**Proteins co-immunoprecipitated with DBT from wild-type mouse heart lysates**

DBT is the lipoamide acyltransferase (E2) core of the mitochondrial branched-chain ketoacid dehydrogenase (BCKDH) complex, which catalyses the committed step of valine, leucine and isoleucine breakdown. Heart lysates from wild-type mice were immunoprecipitated with an anti-DBT antibody or with control IgG, and the bound proteins were identified by label-free mass spectrometry. The study examined whether a mitochondrial long non-coding RNA, mitolnc, affects how this complex is assembled.

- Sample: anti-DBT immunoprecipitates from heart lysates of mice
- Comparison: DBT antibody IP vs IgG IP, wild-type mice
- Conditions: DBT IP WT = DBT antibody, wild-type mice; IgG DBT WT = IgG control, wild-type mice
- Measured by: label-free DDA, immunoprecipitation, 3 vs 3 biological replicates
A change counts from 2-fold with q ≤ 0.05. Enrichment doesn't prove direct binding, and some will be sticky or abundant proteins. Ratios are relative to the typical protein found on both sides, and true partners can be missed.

Of 953 proteins compared, 72 were enriched.

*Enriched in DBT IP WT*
gene,accession,description,fold_change,replicates_agreeing
Dbt,P53395,"Lipoamide acyltransferase component of branched-chain alpha-keto acid dehydrogenase complex, mitochondrial",690x,3/3
Bckdha,P50136,"2-oxoisovalerate dehydrogenase subunit alpha, mitochondrial",16x,3/3
Trap1,Q9CQN1,"Heat shock protein 75 kDa, mitochondrial",7x,3/3
Bckdk,O55028,Branched-chain alpha-ketoacid dehydrogenase kinase,4.9x,3/3
Rab2a,P53994,Ras-related protein Rab-2A,3.1x,3/3
Dld,O08749,"Dihydrolipoyl dehydrogenase, mitochondrial",2.6x,3/3
Rab14,Q91V41,Ras-related protein Rab-14,2.4x,3/3

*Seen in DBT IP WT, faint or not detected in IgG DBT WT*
symbol,accession,description,replicates_detected
Mlycd,Q99J39,"Malonyl-CoA decarboxylase, mitochondrial",3/3
Cdk17,Q8K0D0,Cyclin-dependent kinase 17,3/3
Ubr5,Q80TP3,E3 ubiquitin-protein ligase UBR5,3/3
Rpl35a,O55142,Large ribosomal subunit protein eL33,3/3
Cox6a2,P43023,"Cytochrome c oxidase subunit 6A2, mitochondrial",3/3
Cox6c,Q9CPQ1,Cytochrome c oxidase subunit 6C,3/3
Actl6a,Q9Z2N8,Actin-like protein 6A,3/3
Rap1a,P62835,Ras-related protein Rap-1A,3/3
Rpl31,P62900,Large ribosomal subunit protein eL31,3/3
Letm1,Q9Z2I0,Mitochondrial proton/calcium exchanger protein,3/3
Ago1/Ago4,Q8CJG1,Protein argonaute-1,3/3
Crbn,Q8C7D2,Protein cereblon,3/3
Sdhc,Q9CZB0,"Succinate dehydrogenase cytochrome b560 subunit, mitochondrial",3/3
Rps15,P62843,Small ribosomal subunit protein uS19,3/3
Copa,Q8CIE6,Coatomer subunit alpha,3/3
Atp1a2,Q6PIE5,Sodium/potassium-transporting ATPase subunit alpha-2,3/3
Copb1,Q9JIF7,Coatomer subunit beta,3/3
Col6a6,Q8C6K9,Collagen alpha-6(VI) chain,3/3
Dnm2,P39054,Dynamin-2,3/3
Park7,Q99LX0,Parkinson disease protein 7 homolog,3/3
Coq7,P97478,"NADPH-dependent 3-demethoxyubiquinone 3-hydroxylase, mitochondrial",3/3
Nsf,P46460,Vesicle-fusing ATPase,3/3
Smarca4,Q3TKT4,SWI/SNF-related matrix-associated actin-dependent regulator of chromatin subfamily A member 4,3/3
Mmut,P16332,"Methylmalonyl-CoA mutase, mitochondrial",3/3
Rbmx,Q9WV02,"RNA-binding motif protein, X chromosome",3/3
Timm23,Q9WTQ8,Mitochondrial import inner membrane translocase subunit Tim23,3/3
Mrpl9,Q99N94,Large ribosomal subunit protein bL9m,3/3
Xrn2,Q9DBR1,5'-3' exoribonuclease 2,3/3
Ptpmt1,Q66GT5,Phosphatidylglycerophosphatase and protein-tyrosine phosphatase 1,3/3
Ktn1,A0A087WQF8,Kinectin,3/3
Reep5,Q9CQG4,Receptor expression-enhancing protein,3/3
Ubap2,Q91VX2,Ubiquitin-associated protein 2,3/3
Trnau1ap,Q80VC6,tRNA selenocysteine 1-associated protein 1,3/3
Cdc42,P60766,Cell division control protein 42 homolog,3/3
Fubp1,Q91WJ8,Far upstream element-binding protein 1,3/3
Rpl29,P47915,Large ribosomal subunit protein eL29,3/3
Lsm12,Q9D0R8,Protein LSM12,3/3
Tmem256,Q5F285,Transmembrane protein 256,3/3
Lancl1,O89112,Glutathione S-transferase LANCL1,3/3
Tmem70,Q921N7,"Transmembrane protein 70, mitochondrial",3/3
Dync1li1,Q8R1Q8,Cytoplasmic dynein 1 light intermediate chain 1,3/3
Mrpl12,Q9DB15,Large ribosomal subunit protein bL12m,3/3
Ndufb5,Q9CQH3,"NADH dehydrogenase [ubiquinone] 1 beta subcomplex subunit 5, mitochondrial",3/3
Snrpb/Snrpn,P27048,Small nuclear ribonucleoprotein-associated protein B,3/3
Gar1,Q9CY66,H/ACA ribonucleoprotein complex subunit 1,3/3
Sirt3,Q8R104,NAD-dependent protein deacetylase sirtuin-3,3/3
Akap8,Q9DBR0,A-kinase anchor protein 8,3/3
Hdac6,Q9Z2V5,Protein deacetylase HDAC6,3/3
Prxl2a,Q9CYH2,Peroxiredoxin-like 2A,3/3
Maip1,Q8BHE8,"m-AAA protease-interacting protein 1, mitochondrial",3/3
Macrod1,Q922B1,ADP-ribose glycohydrolase MACROD1,3/3
Itpa,Q9D892,Inosine triphosphate pyrophosphatase,3/3
Ssr4,Q62186,Translocon-associated protein subunit delta,3/3
Ube2n,P61089,Ubiquitin-conjugating enzyme E2 N,3/3
Fth1,P09528,Ferritin heavy chain,3/3
Pfn1,P62962,Profilin-1,3/3
H1-0,P10922,Histone H1.0,3/3
Oxnad1,Q8VE38,Oxidoreductase NAD-binding domain-containing protein 1,3/3
Mrpl11,Q9CQF0,Large ribosomal subunit protein uL11m,3/3
Lclat1,Q3UN02,Lysocardiolipin acyltransferase 1,3/3
Isca2,Q9DCB8,"Iron-sulfur cluster assembly 2 homolog, mitochondrial",3/3
Smim12,Q78RX3,Small integral membrane protein 12,3/3
Polr2e,Q80UW8,"DNA-directed RNA polymerases I, II, and III subunit RPABC1",3/3
Apip,Q9WVQ5,Methylthioribulose-1-phosphate dehydratase,3/3
Impa1,O55023,Inositol monophosphatase 1,3/3

Besides the DBT bait, the E1 alpha subunit BCKDHA, the E3 subunit DLD and the regulatory kinase BCKDK co-purify, consistent with capture of the intact BCKDH complex. The mitochondrial chaperone TRAP1 is also enriched. Many proteins seen only in the DBT precipitates, such as ribosomal and cytochrome oxidase subunits, have no known link to the complex and are likely nonspecific binders.